**T-lymphocyte surface antigen Ly-9 (LY9) in Homo sapiens**

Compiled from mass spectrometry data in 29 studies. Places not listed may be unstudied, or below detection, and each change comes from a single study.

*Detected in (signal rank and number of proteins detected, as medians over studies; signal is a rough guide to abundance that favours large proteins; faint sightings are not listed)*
NT2-D1 cells	rank 920 of 4800 (1 study)
bone marrow plasma cells	rank 1200 of 3900 (1 study)
AMO-1 cells	rank 1800 of 5300 (1 study)
MM.1S cells	rank 2600 of 5400 (7 studies, 1600 to 4400)
NCI-H929 cells	rank 3800 of 8500 (1 study)
OPM-2 cells	rank 3700 of 8100 (1 study)
memory T cells	rank 3300 of 5500 (1 study)
CD4+CCR6- T cells	rank 3200 of 5000 (1 study)
naive T cells	rank 3700 of 5400 (1 study)
CD4+ T cells	rank 4600 of 7700 (2 studies, 4200 to 5100)
Jurkat cells	rank 5100 of 7500 (1 study)

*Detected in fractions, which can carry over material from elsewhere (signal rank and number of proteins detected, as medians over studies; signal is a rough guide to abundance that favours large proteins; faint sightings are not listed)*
plasma cells, cell surface	rank 110 of 3500 (1 study)
BJAB cells, cell surface	rank 170 of 940 (1 study)
myeloma plasma cells, cell surface	rank 280 of 2000 (1 study)
BEL-1 cells, cell surface	rank 340 of 2300 (1 study)
myeloma cell lines, cell surface	rank 240 of 850 (1 study)
MM.1S cells, cell surface	rank 460 of 2900 (1 study)
AMO-1 cells, cell surface	rank 480 of 2600 (3 studies, 360 to 500)
KOPN-8 cells, cell surface	rank 470 of 2100 (1 study)
SUP-B15 cells, cell surface	rank 590 of 2300 (1 study)
EBV B lymphoblastoid cells, cell surface	rank 660 of 2700 (1 study)
TOM-1 cells, cell surface	rank 630 of 2300 (1 study)
SEM cells, cell surface	rank 660 of 2400 (1 study)

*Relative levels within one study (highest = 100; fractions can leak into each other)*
BEL-1 cells cell surface 100, KOPN-8 cells cell surface 65, SUP-B15 cells cell surface 50, SEM cells cell surface 47, down to RS4;11 cells cell surface 11
COG-LL-394h cells 100, ALL-PO cells 99, NALL-1 cells 89, COG-LL-355h cells 86, down to MOLT-4 cells 10

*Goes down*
EBV infection (2 days) vs uninfected [primary B cells isolated from human peripheral blood and cultured]: 1.4-fold (n=3)
EBV infection (4 days) vs uninfected [primary B cells isolated from human peripheral blood and cultured]: 2.7-fold (n=3)
EBV infection (7 days) vs uninfected [primary B cells isolated from human peripheral blood and cultured]: 2.9-fold (n=3)
EBV infection (14 days) vs uninfected [primary B cells isolated from human peripheral blood and cultured]: 3.1-fold (n=3)
EBV infection (28 days) vs uninfected [primary B cells isolated from human peripheral blood and cultured]: 3.4-fold (n=3)
toxic epidermal necrolysis vs healthy skin [pan-cytokeratin-positive keratinocytes laser-microdissected from FFPE skin biopsies of people]: 1.6-fold (n=5)
10 mM FAC vs untreated [human Huh7 hepatoma cells]: 1.5-fold (n=4)
extracellular ORF8 (48 h) vs mock [human monocyte-derived M0 macrophages differentiated in culture with M-CSF]: 1.5-fold (n=3)
KANSL2 overexpression vs empty-vector control [human NCI-H929 multiple myeloma cells]: 1.4-fold (n=4)

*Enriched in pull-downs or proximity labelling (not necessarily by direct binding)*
EV RNA-tagged pull-down vs control, 3 h co-incubation [RNA-binding protein pull-downs from human Jurkat T cells co-incubated with EVs from RBE cells]: quantified only in EV RNA 3 h (n=3)
EV RNA-tagged pull-down vs control, 5 h co-incubation [RNA-binding protein pull-downs from human Jurkat T cells co-incubated with EVs from RBE cells]: quantified only in EV RNA 5 h (n=3)

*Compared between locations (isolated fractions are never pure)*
membrane/organelle fraction vs cytosol, resting cells [Homo sapiens CD4+ T cells]: 3.3-fold higher (n=3)
100,000 g pellet vs 10,000 g pellet [extracellular vesicles from conditioned medium of human Jurkat cells]: 3.1-fold higher (n=3)
RS4;11 B-ALL cells vs EBV B lymphoblastoid cells [Homo sapiens cell surface]: 3.3-fold lower (n=3)

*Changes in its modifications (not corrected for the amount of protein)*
S628 phosphorylation (Q9HBG7): 30 min anti-IgM stimulation vs unstimulated, both with DMSO solvent [human BL-2 Burkitt lymphoma cells]: 1.5-fold higher (n=2)
Y626 tyrosine phosphorylation (Q9HBG7): 3-IB-PP1 (15 min) vs DMSO [human TMD8 B-cell lymphoma cells expressing analog-sensitive CSK-T266G]: 2.1-fold higher (n=2)